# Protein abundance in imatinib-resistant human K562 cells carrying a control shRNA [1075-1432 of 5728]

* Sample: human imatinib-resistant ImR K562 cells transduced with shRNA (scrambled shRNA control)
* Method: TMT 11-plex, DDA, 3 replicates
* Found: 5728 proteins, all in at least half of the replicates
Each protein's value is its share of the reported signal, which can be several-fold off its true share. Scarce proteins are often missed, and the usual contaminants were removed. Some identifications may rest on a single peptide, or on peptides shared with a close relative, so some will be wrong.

* NDUFS1 [0.013%]
* RFC5 [0.013%]
* AKR1A1 [0.013%]
* CBX5 [0.013%]
* USP24 [0.013%]
* PPP1CC [0.013%]
* PRKAG1 [0.013%]
* REEP6 [0.013%]
* TIMM50 [0.013%]
* TOMM40 [0.013%]
* EIF4E [0.013%]
* DDX27 [0.013%]
* ELP1 [0.013%]
* FKBP8 [0.013%]
* YWHAH [0.013%]
* GFM1 [0.013%]
* ALDH9A1 [0.013%]
* RPF2 [0.013%]
* SON [0.013%]
* NDUFA4 [0.013%]
* ZPR1 [0.013%]
* GPCPD1 [0.013%]
* NT5DC1 [0.013%]
* COLGALT1 [0.013%]
* EDC4 [0.013%]
* ACSL3 [0.013%]
* KIF2C [0.013%]
* IARS2 [0.013%]
* NUP98 [0.013%]
* VASP [0.013%]
* LCMT1 [0.013%]
* NIPBL [0.013%]
* RANBP2 [0.013%]
* SEC61A1 [0.013%]
* ATL3 [0.013%]
* CUL1 [0.013%]
* HEXB [0.013%]
* TTC27 [0.013%]
* LMNB2 [0.013%]
* SUCLG1 [0.013%]
* RPL7L1 [0.013%]
* SMARCD1 [0.013%]
* NUDCD1 [0.013%]
* LSM5 [0.013%]
* G3BP2 [0.013%]
* DSTN [0.013%]
* ATXN2L [0.013%]
* KDM1A [0.013%]
* CCAR1 [0.013%]
* PAFAH1B1 [0.013%]
* SF3A2 [0.013%]
* NOB1 [0.013%]
* NOP58 [0.013%]
* CD2AP [0.013%]
* ACOT7 [0.013%]
* ZC3H15 [0.013%]
* PPAN [0.013%]
* BCAP31 [0.013%]
* ASH2L [0.013%]
* GPS1 [0.013%]
* CTBP1 [0.013%]
* RPA1 [0.013%]
* IST1 [0.013%]
* PFAS [0.013%]
* HADH [0.013%]
* CLUH [0.012%]
* PWP2 [0.012%]
* HP1BP3 [0.012%]
* UGP2 [0.012%]
* NMT1 [0.012%]
* MAP1LC3B2 [0.012%]
* MRPL12 [0.012%]
* PABPN1 [0.012%]
* TXNDC17 [0.012%]
* AKR7A2 [0.012%]
* ITGB1 [0.012%]
* SRSF2 [0.012%]
* ZW10 [0.012%]
* EIF2B5 [0.012%]
* PPP1R12A [0.012%]
* RPL29 [0.012%]
* SNRPG [0.012%]
* LAMTOR3 [0.012%]
* CTH [0.012%]
* ENY2 [0.012%]
* UBR4 [0.012%]
* SNRNP40 [0.012%]
* NUCB2 [0.012%]
* DDX56 [0.012%]
* FAF1 [0.012%]
* DDX50 [0.012%]
* POLR1C [0.012%]
* S100A11 [0.012%]
* OSBP [0.012%]
* TRMT2A [0.012%]
* SLC25A21 [0.012%]
* CLTA [0.012%]
* EPB41 [0.012%]
* PFDN5 [0.012%]
* COPS2 [0.012%]
* DHCR7 [0.012%]
* SMC1A [0.012%]
* EIF3K [0.012%]
* PGLS [0.012%]
* GMPR [0.012%]
* STXBP2 [0.012%]
* BID [0.012%]
* HNRNPLL [0.012%]
* NUP210 [0.012%]
* CNOT1 [0.012%]
* ECPAS [0.012%]
* SRRM2 [0.012%]
* DDT [0.012%]
* NDUFA6 [0.012%]
* CBX3 [0.012%]
* NAPG [0.012%]
* PDS5B [0.012%]
* VAT1 [0.012%]
* LARP1 [0.012%]
* MOV10 [0.012%]
* PNPT1 [0.012%]
* DNAJB11 [0.012%]
* SAR1A [0.012%]
* BYSL [0.012%]
* TMX1 [0.012%]
* ADAR [0.012%]
* GTF2F2 [0.012%]
* PRRC1 [0.012%]
* ZNHIT6 [0.012%]
* S100A13 [0.012%]
* EXOSC10 [0.012%]
* UTP4 [0.012%]
* MYO18A [0.012%]
* BTF3 [0.012%]
* IDH3A [0.012%]
* ISOC1 [0.012%]
* IPO4 [0.012%]
* HSP90AB4P [0.012%]
* HCFC1 [0.012%]
* PPP6C [0.012%]
* SEC23B [0.012%]
* SAFB2 [0.012%]
* PAIP2 [0.011%]
* UBE2K [0.011%]
* NEK9 [0.011%]
* PPP5C [0.011%]
* CUL4B [0.011%]
* PMPCB [0.011%]
* WDR43 [0.011%]
* GALE [0.011%]
* ARPC3 [0.011%]
* PPP2R2A [0.011%]
* METTL13 [0.011%]
* CUL3 [0.011%]
* TMEM33 [0.011%]
* GCLM [0.011%]
* RAB6A [0.011%]
* AP2S1 [0.011%]
* NOC3L [0.011%]
* DHFR [0.011%]
* PDHX [0.011%]
* PRP4K [0.011%]
* SART3 [0.011%]
* VTA1 [0.011%]
* UBE2E1 [0.011%]
* ARL1 [0.011%]
* TOP2B [0.011%]
* TIAL1 [0.011%]
* THOC3 [0.011%]
* YIPF5 [0.011%]
* DIABLO [0.011%]
* PRPF38B [0.011%]
* NIBAN2 [0.011%]
* NOL7 [0.011%]
* RECQL [0.011%]
* OARD1 [0.011%]
* RAB35 [0.011%]
* GAPVD1 [0.011%]
* UGGT1 [0.011%]
* TTC1 [0.011%]
* POLR2B [0.011%]
* BCCIP [0.011%]
* SYMPK [0.011%]
* PSMD10 [0.011%]
* GRWD1 [0.011%]
* SMC2 [0.011%]
* SPTLC1 [0.011%]
* COX6C [0.011%]
* PFKL [0.011%]
* KIF2A [0.011%]
* PHPT1 [0.011%]
* SUCLG2 [0.011%]
* DCTPP1 [0.011%]
* SYNGR2 [0.011%]
* TRMT1L [0.011%]
* ACADVL [0.011%]
* LYPLA2 [0.011%]
* CTSZ [0.011%]
* TNRC6B [0.011%]
* GNL3 [0.011%]
* SRP54 [0.011%]
* PRKAR2A [0.011%]
* RDH11 [0.011%]
* TAF15 [0.011%]
* PTPN11 [0.011%]
* USP48 [0.011%]
* PAK1IP1 [0.011%]
* UCK2 [0.011%]
* PRKACA [0.011%]
* ATP6V1C1 [0.011%]
* SEC24D [0.011%]
* LTA4H [0.011%]
* PDCD10 [0.011%]
* POGK [0.011%]
* MTDH [0.011%]
* APOE [0.01%]
* EXOSC2 [0.01%]
* MRPS5 [0.01%]
* AGK [0.01%]
* SEC63 [0.01%]
* MRPS34 [0.01%]
* HMGN4 [0.01%]
* CERS2 [0.01%]
* XPOT [0.01%]
* AK3 [0.01%]
* OPA1 [0.01%]
* PREPL [0.01%]
* CLK2 [0.01%]
* NCAPD2 [0.01%]
* CPSF3 [0.01%]
* ASAH1 [0.01%]
* NUDCD2 [0.01%]
* KRR1 [0.01%]
* EXOSC9 [0.01%]
* SRSF1 [0.01%]
* IGF2BP3 [0.01%]
* NOP16 [0.01%]
* TIPRL [0.01%]
* UNC45A [0.01%]
* NCAPH [0.01%]
* TUBB2A [0.01%]
* PGM3 [0.01%]
* CDC42 [0.01%]
* PREP [0.01%]
* FANCI [0.01%]
* CIP2A [0.01%]
* CSTF2 [0.01%]
* GNPDA1 [0.01%]
* UFM1 [0.01%]
* RAB2A [0.01%]
* PRPF4 [0.01%]
* LASP1 [0.01%]
* MRPL1 [0.01%]
* GLOD4 [0.01%]
* LRBA [0.01%]
* NOMO1 [0.01%]
* PTPRC [0.01%]
* UQCRB [0.01%]
* SLC25A22 [0.01%]
* SMARCA4 [0.01%]
* GET3 [0.01%]
* DENR [0.01%]
* DAP3 [0.01%]
* THOC2 [0.01%]
* USP7 [0.01%]
* MAP2K1 [0.01%]
* GEMIN4 [0.01%]
* SCYL1 [0.0099%]
* CDK2 [0.0099%]
* DCK [0.0099%]
* NCBP1 [0.0099%]
* EXOSC3 [0.0099%]
* GAGE7 [0.0099%]
* HSF1 [0.0098%]
* PTPA [0.0098%]
* CAST [0.0098%]
* TEX10 [0.0098%]
* AHCYL1 [0.0098%]
* HGS [0.0098%]
* PLRG1 [0.0098%]
* UHRF1 [0.0098%]
* FLOT2 [0.0097%]
* CMAS [0.0097%]
* TMX2 [0.0097%]
* CLIC4 [0.0097%]
* ABCB10 [0.0097%]
* SCCPDH [0.0097%]
* NDUFV1 [0.0097%]
* EIF1 [0.0097%]
* RBM4 [0.0097%]
* MBD3 [0.0097%]
* CSNK2A2 [0.0097%]
* ABCD3 [0.0097%]
* MYL12A [0.0097%]
* AIP [0.0097%]
* IGF2R [0.0097%]
* COPE [0.0097%]
* SAMM50 [0.0096%]
* VAPB [0.0096%]
* RAD50 [0.0096%]
* PBK [0.0096%]
* FABP5 [0.0096%]
* AP3B1 [0.0096%]
* HPCAL1 [0.0096%]
* SPC24 [0.0096%]
* ZFR [0.0096%]
* NUDT4 [0.0096%]
* PRKAR1A [0.0095%]
* SGTA [0.0095%]
* NUP153 [0.0095%]
* IMP4 [0.0095%]
* SMARCD2 [0.0095%]
* NAP1L4 [0.0095%]
* PPA2 [0.0095%]
* NUP160 [0.0094%]
* UBL5 [0.0094%]
* WDR26 [0.0094%]
* NCAPD3 [0.0094%]
* CPNE1 [0.0094%]
* RPA2 [0.0094%]
* CHAF1B [0.0094%]
* EPHX2 [0.0094%]
* SCO1 [0.0094%]
* NUP188 [0.0094%]
* GTPBP10 [0.0094%]
* CSTF3 [0.0094%]
* IGF2BP2 [0.0094%]
* PELP1 [0.0094%]
* RRP9 [0.0094%]
* AAMP [0.0093%]
* DNAJC7 [0.0093%]
* PCBD1 [0.0093%]
* ARFGAP2 [0.0093%]
* CCNA2 [0.0093%]
* NDUFS5 [0.0093%]
* GNL1 [0.0093%]
* RNF114 [0.0093%]
* STIM1 [0.0092%]
* RPP30 [0.0092%]
* SCAF8 [0.0092%]
* NUP43 [0.0092%]
* SORD [0.0092%]
* DDX18 [0.0092%]
* RAB8A [0.0092%]
* AIFM1 [0.0092%]
* BAG6 [0.0092%]
* CLASP1 [0.0092%]
* DDX54 [0.0092%]
* SNX5 [0.0091%]
* SUPT5H [0.0091%]
* SNW1 [0.0091%]
* TSNAX [0.0091%]
* UQCRQ [0.0091%]
* EI24 [0.0091%]
* POR [0.0091%]
* PPT1 [0.0091%]
* CDK6 [0.0091%]
* BPNT1 [0.0091%]